Title: sur-7 (SUppressor of activated let-60 Ras) in Caenorhabditis elegans

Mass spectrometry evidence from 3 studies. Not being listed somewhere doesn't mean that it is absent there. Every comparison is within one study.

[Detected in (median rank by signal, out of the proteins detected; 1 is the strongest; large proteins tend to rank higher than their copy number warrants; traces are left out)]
whole organism  #3000 of 5300 (1 study)

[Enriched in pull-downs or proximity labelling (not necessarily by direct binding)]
SUTU-7::TurboID pull-down vs rab-3 promoter TurboID control pull-down [streptavidin pull-downs from whole-worm lysates of Caenorhabditis elegans]: 17× (n=3)

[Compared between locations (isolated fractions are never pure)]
gonad vs intestine, single-worm tissue [Caenorhabditis elegans]: quantified only in intestine, 1 worm (n=6)
gonad vs intestine, tissue pooled from five worms [Caenorhabditis elegans]: quantified only in intestine, 5 worms (n=4)